Title: Uncharacterized protein (PRKAR2B), Cavia porcellus

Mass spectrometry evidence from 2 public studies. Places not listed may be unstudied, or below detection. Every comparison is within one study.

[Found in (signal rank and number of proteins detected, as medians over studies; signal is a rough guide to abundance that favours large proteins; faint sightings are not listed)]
* sclera [rank 1200 of 6100 (1 study)]
* choroid [rank 1300 of 6700 (1 study)]
* retina [rank 1600 of 6600 (1 study)]

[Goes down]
* aortic constriction plus isoproterenol heart failure vs sham control [left ventricle free wall of guinea pig hearts]: 1.4-fold (n=4)